FA 19:1

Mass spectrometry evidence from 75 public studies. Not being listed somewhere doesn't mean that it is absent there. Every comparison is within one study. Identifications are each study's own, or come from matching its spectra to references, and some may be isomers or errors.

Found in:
blood plasma (Homo sapiens): 18 studies
blood serum (Homo sapiens): 8 studies
blood serum (Mus musculus): 8 studies
feces (Homo sapiens): 5 studies
blood plasma (Mus musculus): 4 studies
feces (Mus musculus): 3 studies
cecal contents (Mus musculus): 3 studies
skeletal muscle (Bos taurus): 2 studies
brain (Mus musculus): 2 studies
ear skin (Mus musculus): 2 studies
lung (Mus musculus): 2 studies
basal ganglia (Mus musculus): 2 studies
cerebellum (Mus musculus): 2 studies
cerebral cortex (Mus musculus): 2 studies
hippocampus (Mus musculus): 2 studies
hypothalamus (Mus musculus): 2 studies
medulla (Mus musculus): 2 studies
midbrain (Mus musculus): 2 studies
olfactory bulb (Mus musculus): 2 studies
pons (Mus musculus): 2 studies
thalamus (Mus musculus): 2 studies
colon contents (Mus musculus): 2 studies
right ventricle (Rattus norvegicus): 2 studies
blood plasma (Rattus norvegicus): 2 studies
MDCK cells (Canis lupus familiaris): 1 study
head (Drosophila melanogaster): 1 study
HEK293 cells (Homo sapiens): 1 study
scalp (Homo sapiens): 1 study
liver (Homo sapiens): 1 study
fallopian tube epithelial cells (Homo sapiens): 1 study
ovarian cancer cells (Homo sapiens): 1 study
blood (Homo sapiens): 1 study
urine (Homo sapiens): 1 study
brain (Mesocricetus auratus): 1 study
adrenal gland (Mus musculus): 1 study
brown adipose tissue (Mus musculus): 1 study
eye (Mus musculus): 1 study
kidney (Mus musculus): 1 study
liver (Mus musculus): 1 study
skeletal muscle (Mus musculus): 1 study
small intestine (Mus musculus): 1 study
white adipose tissue (Mus musculus): 1 study
hindbrain (Mus musculus): 1 study
cecal contents (Mus musculus with Clostridioides difficile): 1 study
blood (Mus musculus): 1 study
kidney cortex (Mus musculus): 1 study
blood plasma (Mus musculus with Plasmodium chabaudi): 1 study
cecum (Mus musculus with Escherichia coli): 1 study
cecum (Mus musculus): 1 study
lung airways (Mus musculus): 1 study
cultured kidney cells (Mus musculus): 1 study
heart (Mus musculus): 1 study
colon mucosa (Mus musculus): 1 study
proximal small intestine contents (Mus musculus): 1 study
mid small intestine contents (Mus musculus): 1 study
distal small intestine contents (Mus musculus): 1 study
extensor digitorum longus muscle (Mus musculus): 1 study
soleus muscle (Mus musculus): 1 study
gastrocnemius muscle (Mus musculus): 1 study
CD8+ T cells (Mus musculus): 1 study
fruit (Phoenix dactylifera): 1 study
hippocampus (Rattus norvegicus): 1 study
lung (Rattus norvegicus): 1 study
liver (Rattus norvegicus): 1 study
brown adipose tissue (Rattus norvegicus): 1 study
white adipose tissue (Rattus norvegicus): 1 study
kidney (Rattus norvegicus): 1 study
heart (Rattus norvegicus): 1 study
feces (microbial community with Homo sapiens): 1 study

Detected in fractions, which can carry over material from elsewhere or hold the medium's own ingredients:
egg, lipid extract (Apis mellifera): 1 study
cultured cells, membranes (Escherichia coli): 1 study

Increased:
high-dose glucagon vs placebo, both at 71 h of infusion [blood plasma of healthy adults with overweight or obesity]: 1.6x (n=10)
offspring high-fat diet vs control diet, mothers on control diet [serum of adult male C57BL/6J mice]: 1.8x (n=7)
immediately after race walking vs before exercise [serum of male student race walkers]: 2.1x (n=19)
STZ plus high-fat diet (STAM) vs control at 7 weeks of age [serum of male C57BL/6 STAM-model mice at 7 weeks of age]: 1.8x (n=5)
cholelithiasis with Liver Qi Stagnation syndrome vs healthy [serum of adults with cholelithiasis vs serum of adults]: 1.6x (n=30)
cholelithiasis with Liver-Gallbladder Damp-Heat syndrome vs healthy [serum of adults with cholelithiasis vs serum of adults]: 1.9x (n=28)
G6pd knockout vs G6pd control [activated splenic naive CD8+ T cells from male C57BL/6J mice, cultured with anti-CD3, anti-CD28 and IL-2 for 24 h]: 2x (n=3)
Spade vs wild type at 10 weeks [ear skin of mice at 10 weeks of age]: 1.7x (n=3)
mid-June vs mid-May collection [eggs laid by honey bee queens in field colonies of apiary 1]: 1.8x (n=6)
exclusive enteral nutrition diet vs omnivore diet [stool of healthy adult volunteers]: 2.3x (n=10)
colorectal adenoma vs healthy controls [human feces]: 1.7x (n=30)
ozone vs air, both on control water [lung tissue of adult male C57BL/6J mice]: 1.7x (n=8)
pasture-finished vs grain-finished [cooked pectoralis profundus muscle of Black Angus cattle]: 3.2x (n=18)

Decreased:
low-dose glucagon infusion 4 h vs before infusion [blood plasma of healthy adults with overweight or obesity]: 2.4x (n=11)
high-dose glucagon infusion 4 h vs before infusion [blood plasma of healthy adults with overweight or obesity]: 3.6x (n=10)
ad libitum vs isocaloric feeding, both non-cachectic C26 [serum of adult male CD2F1 mice bearing C26 colon carcinoma tumors]: 1.9x (n=10)
Crohn's disease vs healthy controls [human feces]: 1.8x (n=27)
high-cellulose purified diet with 1.9% inulin vs low-fiber purified diet, both with anti-PD-1 [feces of female C57BL/6J mice bearing subcutaneous tumors]: 1.9x (n=6)
high-cellulose purified diet with 8% inulin vs low-fiber purified diet, both with anti-PD-1 [feces of female C57BL/6J mice bearing subcutaneous tumors]: 2.8x (n=6)
monocrotaline with vehicle vs control [right ventricular free wall of adult male rats]: 1.6x (n=10)